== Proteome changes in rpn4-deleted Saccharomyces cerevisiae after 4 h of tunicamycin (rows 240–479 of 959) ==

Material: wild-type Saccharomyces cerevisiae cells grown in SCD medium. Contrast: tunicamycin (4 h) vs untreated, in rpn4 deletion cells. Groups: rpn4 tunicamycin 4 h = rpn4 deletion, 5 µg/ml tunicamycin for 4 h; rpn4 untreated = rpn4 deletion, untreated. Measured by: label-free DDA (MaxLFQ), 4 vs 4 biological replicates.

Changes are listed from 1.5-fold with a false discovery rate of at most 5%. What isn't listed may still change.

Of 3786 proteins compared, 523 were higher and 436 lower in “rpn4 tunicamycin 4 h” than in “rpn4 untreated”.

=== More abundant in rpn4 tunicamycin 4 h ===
- PAI3 (Protease A inhibitor 3)	3.8x, 4/4 agree
- VID30 (GID complex subunit 1)	3.8x, 4/4 agree
- GPG1 (Heterotrimeric G protein gamma subunit GPG1)	3.8x, 4/4 agree
- RTK1 (Probable serine/threonine-protein kinase RTK1)	3.8x, 4/4 agree
- NNR1 (NAD(P)H-hydrate epimerase)	3.7x, 4/4 agree
- GLK1 (Glucokinase-1)	3.7x, 4/4 agree
- ORM2 (Protein ORM2)	3.7x, 4/4 agree
- YDR391C (Uncharacterized protein YDR391C)	3.6x, 4/4 agree
- RCN1 (Calcipressin-like protein)	3.6x, 4/4 agree
- SDS24 (Protein SDS24)	3.5x, 4/4 agree
- EMP46 (Protein EMP46)	3.5x, 4/4 agree
- POF1 (Nicotinamide mononucleotide adenylyltransferase)	3.5x, 4/4 agree
- TSL1 (Trehalose synthase complex regulatory subunit TSL1)	3.5x, 4/4 agree
- COS1/COS4/COS3/… (Protein COS1)	3.3x, 4/4 agree
- FYV10 (GID complex subunit 9)	3.3x, 4/4 agree
- GDH2 (NAD-specific glutamate dehydrogenase)	3.3x, 4/4 agree
- YBR056W (Uncharacterized glycosyl hydrolase YBR056W)	3.2x, 4/4 agree
- PMT3 (Dolichyl-phosphate-mannose--protein mannosyltransferase 3)	3.2x, 4/4 agree
- PRM8/PRM9 (Pheromone-regulated membrane protein 8)	3.2x, 4/4 agree
- GPC1 (Glycerophosphocholine acyltransferase 1)	3.2x, 4/4 agree
- SIL1 (Nucleotide exchange factor SIL1)	3.2x, 4/4 agree
- ROD1 (Protein ROD1)	3.1x, 4/4 agree
- FMP46 (Putative redox protein FMP46, mitochondrial)	3.1x, 4/4 agree
- YPK2 (Serine/threonine-protein kinase YPK2/YKR2)	3.1x, 4/4 agree
- YBL029C-A (UPF0768 protein YBL029C-A)	3.1x, 4/4 agree
- STE13 (Dipeptidyl aminopeptidase A)	3.1x, 3/3 agree
- PIN3 ([PSI+] inducibility protein 3)	3.1x, 4/4 agree
- YIL108W (Putative zinc metalloproteinase YIL108W)	3.1x, 4/4 agree
- NNR2 (ATP-dependent (S)-NAD(P)H-hydrate dehydratase)	3x, 4/4 agree
- YGR237C (Uncharacterized protein YGR237C)	3x, 4/4 agree
- YBR071W (Uncharacterized protein YBR071W)	3x, 4/4 agree
- MRL1 (Mannose 6-phosphate receptor-like protein 1)	3x, 4/4 agree
- HSU1 (Homocysteine/cysteine synthase)	3x, 4/4 agree
- YDL124W (NADPH-dependent alpha-keto amide reductase)	3x, 4/4 agree
- DER1 (Degradation in the endoplasmic reticulum protein 1)	3x, 4/4 agree
- HSP31 (Glutathione-independent glyoxalase HSP31)	3x, 4/4 agree
- DOG2 (2-deoxyglucose-6-phosphate phosphatase 2)	2.9x, 4/4 agree
- YSC83 (UPF0744 protein YSC83)	2.9x, 4/4 agree
- ADH4 (Alcohol dehydrogenase 4)	2.9x, 4/4 agree
- YSC84 (Protein YSC84)	2.9x, 4/4 agree
- PUN1 (Protein PUN1)	2.9x, 4/4 agree
- HUA1 (Proline-rich protein HUA1)	2.9x, 4/4 agree
- URH1 (Uridine nucleosidase)	2.9x, 4/4 agree
- YLR345W (Putative 6-phosphofructo-2-kinase/fructose-2,6-bisphosphatase YLR345W)	2.9x, 4/4 agree
- ELM1 (Serine/threonine-protein kinase ELM1)	2.9x, 4/4 agree
- PBI2 (Protease B inhibitor 2)	2.9x, 4/4 agree
- SDH6 (Succinate dehydrogenase assembly factor 1, mitochondrial)	2.8x, 4/4 agree
- GPH1 (Glycogen phosphorylase)	2.8x, 4/4 agree
- STR3 (Cystathionine beta-lyase)	2.8x, 4/4 agree
- ERO1 (Endoplasmic oxidoreductin-1)	2.8x, 4/4 agree
- PEX6 (Peroxisomal ATPase PEX6)	2.8x, 4/4 agree
- PUT1 (Proline dehydrogenase, mitochondrial)	2.8x, 4/4 agree
- GSY2 (Glycogen [starch] synthase isoform 2)	2.8x, 4/4 agree
- PDI1 (Protein disulfide-isomerase)	2.8x, 4/4 agree
- SIP5 (Protein SIP5)	2.7x, 4/4 agree
- ATG3 (Autophagy-related protein 3)	2.7x, 4/4 agree
- DFG5 (Mannan endo-1,6-alpha-mannosidase DFG5)	2.7x, 4/4 agree
- STF1 (F(1)-ATPase inhibitor STF1, mitochondrial)	2.7x, 4/4 agree
- ARO9 (Aromatic amino acid aminotransferase 2)	2.7x, 4/4 agree
- LCB5 (Sphingoid long chain base kinase 5)	2.7x, 4/4 agree
- PKP1 ([Pyruvate dehydrogenase (acetyl-transferring)] kinase 1, mitochondrial)	2.7x, 4/4 agree
- YNL208W (Uncharacterized protein YNL208W)	2.7x, 4/4 agree
- PNS1 (Protein PNS1)	2.7x, 4/4 agree
- UGA2 (Succinate-semialdehyde dehydrogenase [NADP(+)])	2.7x, 4/4 agree
- HSL1 (Probable serine/threonine-protein kinase HSL1)	2.7x, 4/4 agree
- PRC1 (Carboxypeptidase Y)	2.6x, 4/4 agree
- PYK2 (Pyruvate kinase 2)	2.6x, 4/4 agree
- YPL247C (WD repeat-containing protein YPL247C)	2.6x, 4/4 agree
- TOS1 (Probable circularly permuted 1,3-beta-glucanase TOS1)	2.6x, 4/4 agree
- GCY1 (Glycerol 2-dehydrogenase (NADP(+)))	2.6x, 4/4 agree
- COS8 (Protein COS8)	2.6x, 3/3 agree
- PLB1 (Lysophospholipase 1)	2.6x, 4/4 agree
- RQT4 (RQC trigger complex subunit RQT4)	2.6x, 4/4 agree
- HXT1 (Low-affinity glucose transporter HXT1)	2.6x, 4/4 agree
- RCN2 (Regulator of calcineurin 2)	2.6x, 4/4 agree
- SCW4 (Probable family 17 glucosidase SCW4)	2.6x, 4/4 agree
- EUG1 (Protein disulfide-isomerase EUG1)	2.6x, 4/4 agree
- GRE2 (NADPH-dependent methylglyoxal reductase GRE2)	2.5x, 4/4 agree
- PNC1 (Nicotinamidase)	2.5x, 4/4 agree
- DCS1 (m7GpppX diphosphatase)	2.5x, 4/4 agree
- YNR065C (Uncharacterized membrane glycoprotein YNR065C)	2.5x, 4/4 agree
- FMP40 (Protein adenylyltransferase SelO, mitochondrial)	2.5x, 4/4 agree
- GPP2 (Glycerol-1-phosphate phosphohydrolase 2)	2.5x, 4/4 agree
- PEP12 (Syntaxin PEP12)	2.5x, 4/4 agree
- PPN2 (Zinc-dependent endopolyphosphatase)	2.5x, 4/4 agree
- MGS1 (DNA-dependent ATPase MGS1)	2.5x, 4/4 agree
- ATG42 (Vacuolar serine-type carboxypeptidase ATG42)	2.5x, 4/4 agree
- CRG1 (Probable S-adenosylmethionine-dependent methyltransferase CRG1)	2.5x, 4/4 agree
- SNX4 (Sorting nexin-4)	2.5x, 4/4 agree
- CWC25 (Pre-mRNA-splicing factor CWC25)	2.4x, 4/4 agree
- YKL100C (Probable intramembrane protease YKL100C)	2.4x, 4/4 agree
- YML131W (Uncharacterized membrane protein YML131W)	2.4x, 4/4 agree
- YBR085C-A (Uncharacterized protein YBR085C-A)	2.4x, 4/4 agree
- GPD1 (Glycerol-3-phosphate dehydrogenase [NAD(+)] 1)	2.4x, 4/4 agree
- CMK2 (Calcium/calmodulin-dependent protein kinase II)	2.4x, 4/4 agree
- CPR4 (Peptidyl-prolyl cis-trans isomerase CPR4)	2.4x, 4/4 agree
- GOR1 (Glyoxylate reductase 1)	2.4x, 4/4 agree
- FLC2 (Flavin carrier protein 2)	2.4x, 4/4 agree
- ADD37 (Alpha1-proteinase inhibitor-degradation deficient protein 37)	2.4x, 4/4 agree
- PKH1 (Serine/threonine-protein kinase PKH1)	2.4x, 4/4 agree
- YNL115C (Uncharacterized vacuolar membrane protein YNL115C)	2.4x, 4/4 agree
- DFM1 (DER1-like family member protein 1)	2.4x, 4/4 agree
- TPS1 (Alpha,alpha-trehalose-phosphate synthase [UDP-forming] 56 kDa subunit)	2.3x, 4/4 agree
- GIS1 (Transcriptional activator/repressor GIS1)	2.3x, 4/4 agree
- TRR2 (Thioredoxin reductase 2, mitochondrial)	2.3x, 4/4 agree
- TOH1 (Probable circularly permuted 1,3-beta-glucanase YJL171C)	2.3x, 4/4 agree
- UGA1 (4-aminobutyrate aminotransferase)	2.3x, 4/4 agree
- CYC7 (Cytochrome c isoform 2)	2.3x, 4/4 agree
- XKS1 (Xylulose kinase)	2.3x, 4/4 agree
- YBR225W (Uncharacterized protein YBR225W)	2.3x, 4/4 agree
- KAR2 (Endoplasmic reticulum chaperone BiP)	2.3x, 4/4 agree
- UBC5 (Ubiquitin-conjugating enzyme E2-16 kDa)	2.3x, 4/4 agree
- TPK2 (cAMP-dependent protein kinase type 2)	2.3x, 4/4 agree
- ATG33 (Autophagy-related protein 33)	2.3x, 4/4 agree
- RMD5 (E3 ubiquitin-protein ligase RMD5)	2.3x, 4/4 agree
- APE1 (Vacuolar aminopeptidase 1)	2.3x, 4/4 agree
- UBP5 (Ubiquitin carboxyl-terminal hydrolase 5)	2.3x, 4/4 agree
- COQ6 (Ubiquinone biosynthesis monooxygenase COQ6, mitochondrial)	2.3x, 4/4 agree
- NGK1 (N-acetylglucosamine kinase)	2.3x, 4/4 agree
- CSC1 (Calcium permeable stress-gated cation channel 1)	2.2x, 4/4 agree

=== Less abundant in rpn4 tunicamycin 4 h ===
- RNH202 (Ribonuclease H2 subunit B)	2.1x, 4/4 agree
- RPL37A (Large ribosomal subunit protein eL37A)	2.1x, 4/4 agree
- UTP21 (U3 small nucleolar RNA-associated protein 21)	2x, 4/4 agree
- HEM1 (5-aminolevulinate synthase, mitochondrial)	2x, 4/4 agree
- IMP4 (U3 small nucleolar ribonucleoprotein protein IMP4)	2x, 4/4 agree
- FET3 (Iron transport multicopper oxidase FET3)	2x, 4/4 agree
- HAS1 (ATP-dependent RNA helicase HAS1)	2x, 4/4 agree
- RPP1 (Ribonuclease P/MRP protein subunit RPP1)	2x, 4/4 agree
- RPC34 (DNA-directed RNA polymerase III subunit RPC6)	2x, 4/4 agree
- RBG1 (Ribosome-interacting GTPase 1)	2x, 4/4 agree
- MSK1 (Lysine--tRNA ligase, mitochondrial)	2x, 4/4 agree
- HAP2 (Transcriptional activator HAP2)	2x, 2/2 agree
- UTR2 (Congo red hypersensitive protein 2)	2x, 4/4 agree
- JJJ3 (Diphthamide biosynthesis protein 4)	2x, 2/2 agree
- YCR043C (Uncharacterized protein YCR043C)	2x, 4/4 agree
- HXT3 (Low-affinity glucose transporter HXT3)	2x, 4/4 agree
- EFG1 (rRNA-processing protein EFG1)	2x, 4/4 agree
- PSF2 (DNA replication complex GINS protein PSF2)	2x, 4/4 agree
- BRX1 (Ribosome biogenesis protein BRX1)	2x, 4/4 agree
- MPC2/MPC3 (Mitochondrial pyruvate carrier 2)	2x, 4/4 agree
- NAR1 (Cytosolic Fe-S cluster assembly factor NAR1)	2x, 4/4 agree
- OLE1 (Acyl-CoA desaturase 1)	2x, 4/4 agree
- TY1B-MR1 (Transposon Ty1-MR1 Gag-Pol polyprotein)	2x, 4/4 agree
- DBP8 (ATP-dependent RNA helicase DBP8)	2x, 4/4 agree
- RRS1 (Regulator of ribosome biosynthesis)	1.9x, 4/4 agree
- DBP7 (ATP-dependent RNA helicase DBP7)	1.9x, 4/4 agree
- RPA49 (DNA-directed RNA polymerase I subunit RPA49)	1.9x, 4/4 agree
- RXT3 (Transcriptional regulatory protein RXT3)	1.9x, 4/4 agree
- RPC53 (DNA-directed RNA polymerase III subunit RPC4)	1.9x, 4/4 agree
- RPA12 (DNA-directed RNA polymerase I subunit RPA12)	1.9x, 4/4 agree
- MYO1 (Myosin-1)	1.9x, 4/4 agree
- MAK16 (Protein MAK16)	1.9x, 4/4 agree
- TPO1 (Polyamine transporter 1)	1.9x, 4/4 agree
- KTR7 (Probable mannosyltransferase KTR7)	1.9x, 4/4 agree
- DBP2 (ATP-dependent RNA helicase DBP2)	1.9x, 4/4 agree
- TY2B-LR1 (Transposon Ty2-LR1 Gag-Pol polyprotein)	1.9x, 4/4 agree
- PRP46 (Pre-mRNA-splicing factor PRP46)	1.9x, 4/4 agree
- HNT1 (Adenosine 5'-monophosphoramidase HNT1)	1.9x, 4/4 agree
- DBP9 (ATP-dependent RNA helicase DBP9)	1.9x, 4/4 agree
- GIC2 (GTPase-interacting component 2)	1.9x, 3/3 agree
- BMS1 (Ribosome biogenesis protein BMS1)	1.9x, 4/4 agree
- KRR1 (KRR1 small subunit processome component)	1.9x, 4/4 agree
- REP2 (Partitioning protein REP2)	1.9x, 3/3 agree
- CHS2 (Chitin synthase 2)	1.9x, 4/4 agree
- SYO1 (Synchronized import protein 1)	1.9x, 4/4 agree
- EMC3 (ER membrane protein complex subunit 3)	1.9x, 4/4 agree
- TMA7 (Translation machinery-associated protein 7)	1.8x, 4/4 agree
- MAE1 (NAD-dependent malic enzyme, mitochondrial)	1.8x, 4/4 agree
- UTP13 (U3 small nucleolar RNA-associated protein 13)	1.8x, 4/4 agree
- ITR1 (Myo-inositol transporter 1)	1.8x, 4/4 agree
- TMA46 (Translation machinery-associated protein 46)	1.8x, 4/4 agree
- ROK1 (ATP-dependent RNA helicase ROK1)	1.8x, 4/4 agree
- RPS28A/RPS28B (Small ribosomal subunit protein eS28A)	1.8x, 4/4 agree
- LCP5 (U3 small nucleolar ribonucleoprotein protein LCP5)	1.8x, 4/4 agree
- NOB1 (20S-pre-rRNA D-site endonuclease NOB1)	1.8x, 4/4 agree
- RRP15 (Ribosomal RNA-processing protein 15)	1.8x, 4/4 agree
- RBA50 (RNA polymerase II-associated protein RBA50)	1.8x, 4/4 agree
- ARX1 (Probable metalloprotease ARX1)	1.8x, 4/4 agree
- DBP3 (ATP-dependent RNA helicase DBP3)	1.8x, 4/4 agree
- NHP2 (H/ACA ribonucleoprotein complex subunit NHP2)	1.8x, 4/4 agree
- RRP8 (25S rRNA (adenine(645)-N(1))-methyltransferase)	1.8x, 4/4 agree
- TRZ1 (Ribonuclease Z)	1.8x, 4/4 agree
- RPS18B/RPS18A (Small ribosomal subunit protein uS13B)	1.8x, 4/4 agree
- YVH1 (Tyrosine-protein phosphatase YVH1)	1.8x, 4/4 agree
- DPH1 (2-(3-amino-3-carboxypropyl)histidine synthase subunit 1)	1.8x, 4/4 agree
- MSN4 (Zinc finger protein MSN4)	1.8x, 4/4 agree
- RSA4 (Ribosome assembly protein 4)	1.8x, 4/4 agree
- SRO9 (RNA-binding protein SRO9)	1.8x, 4/4 agree
- YML082W (Putative cystathionine gamma-synthase YML082W)	1.8x, 4/4 agree
- GAR1 (H/ACA ribonucleoprotein complex subunit GAR1)	1.8x, 4/4 agree
- DAS2 (Putative uridine kinase DAS2)	1.8x, 4/4 agree
- ENP2 (Ribosome biogenesis protein ENP2)	1.8x, 4/4 agree
- YMC2 (Carrier protein YMC2, mitochondrial)	1.8x, 4/4 agree
- YND1 (Golgi apyrase)	1.8x, 4/4 agree
- UTP18 (U3 small nucleolar RNA-associated protein 18)	1.8x, 4/4 agree
- NOP10 (H/ACA ribonucleoprotein complex subunit NOP10)	1.8x, 4/4 agree
- DUS3 (tRNA-dihydrouridine(47) synthase [NAD(P)(+)])	1.8x, 4/4 agree
- RPL22B (Large ribosomal subunit protein eL22B)	1.8x, 4/4 agree
- RPL33B (Large ribosomal subunit protein eL33B)	1.8x, 4/4 agree
- URB1 (Nucleolar pre-ribosomal-associated protein 1)	1.8x, 4/4 agree
- SAP185 (SIT4-associating protein SAP185)	1.8x, 4/4 agree
- UTP8 (U3 small nucleolar RNA-associated protein 8)	1.8x, 4/4 agree
- CIT2 (Citrate synthase, peroxisomal)	1.8x, 4/4 agree
- YPK3 (Serine/threonine-protein kinase YPK3)	1.8x, 4/4 agree
- URA7 (CTP synthase 1)	1.8x, 4/4 agree
- FAA4 (Long-chain-fatty-acid--CoA ligase 4)	1.8x, 4/4 agree
- FSH1 (Family of serine hydrolases 1)	1.8x, 4/4 agree
- TNA1 (High-affinity nicotinic acid transporter)	1.8x, 3/3 agree
- MCM7 (DNA replication licensing factor MCM7)	1.8x, 4/4 agree
- ARG3 (Ornithine carbamoyltransferase)	1.8x, 4/4 agree
- UTP4 (U3 small nucleolar RNA-associated protein 4)	1.8x, 4/4 agree
- NOP16 (Nucleolar protein 16)	1.8x, 4/4 agree
- RPS23B/RPS23A (Small ribosomal subunit protein uS12B)	1.8x, 4/4 agree
- RPS5 (Small ribosomal subunit protein uS7)	1.8x, 4/4 agree
- RPA43 (DNA-directed RNA polymerase I subunit RPA43)	1.7x, 4/4 agree
- APT2 (Adenine phosphoribosyltransferase 2)	1.7x, 4/4 agree
- RPC82 (DNA-directed RNA polymerase III subunit RPC3)	1.7x, 4/4 agree
- MRT4 (Ribosome assembly factor MRT4)	1.7x, 4/4 agree
- RPS1A (Small ribosomal subunit protein eS1A)	1.7x, 4/4 agree
- NRK1 (Nicotinamide riboside kinase)	1.7x, 4/4 agree
- NIP7 (60S ribosome subunit biogenesis protein NIP7)	1.7x, 4/4 agree
- SNU13 (13 kDa ribonucleoprotein-associated protein)	1.7x, 4/4 agree
- NSR1 (Nuclear localization sequence-binding protein)	1.7x, 4/4 agree
- RPL23B/RPL23A (Large ribosomal subunit protein uL14B)	1.7x, 4/4 agree
- YTM1 (Ribosome biogenesis protein YTM1)	1.7x, 4/4 agree
- RPS14A (Small ribosomal subunit protein uS11A)	1.7x, 4/4 agree
- ENP1 (Essential nuclear protein 1)	1.7x, 4/4 agree
- YHB1 (Flavohemoprotein)	1.7x, 4/4 agree
- MLC2 (Myosin light chain 2)	1.7x, 4/4 agree
- NMD3 (60S ribosomal export protein NMD3)	1.7x, 4/4 agree
- MAP1 (Methionine aminopeptidase 1)	1.7x, 4/4 agree
- MRM1 (rRNA methyltransferase 1, mitochondrial)	1.7x, 4/4 agree
- TSR2 (Pre-rRNA-processing protein TSR2)	1.7x, 4/4 agree
- TRM82 (tRNA (guanine-N(7)-)-methyltransferase non-catalytic subunit TRM82)	1.7x, 4/4 agree
- URK1 (Uridine kinase)	1.7x, 4/4 agree
- GLY1 (Low specificity L-threonine aldolase)	1.7x, 4/4 agree
- MPP10 (U3 small nucleolar RNA-associated protein MPP10)	1.7x, 4/4 agree
- FUR1 (Uracil phosphoribosyltransferase)	1.7x, 4/4 agree
- EFM2 (Protein-lysine N-methyltransferase EFM2)	1.7x, 4/4 agree
- RPS29A (Small ribosomal subunit protein uS14A)	1.7x, 4/4 agree